Sus scrofa WAPL cohesin release factor (WAPL)

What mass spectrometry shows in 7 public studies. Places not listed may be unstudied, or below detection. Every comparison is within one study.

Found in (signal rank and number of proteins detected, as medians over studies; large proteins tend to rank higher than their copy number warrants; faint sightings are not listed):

- granulosa cells; no. 1600 of 3700 (2 studies, 1300 to 1900)
- pancreatic ductal organoids; no. 3100 of 8300 (1 study)
- endometrium; no. 2500 of 5100 (1 study)
- pancreas; no. 3200 of 6000 (1 study)
- anterior pituitary cells; no. 3400 of 6400 (1 study)
- pituitary gland; no. 3900 of 6400 (1 study)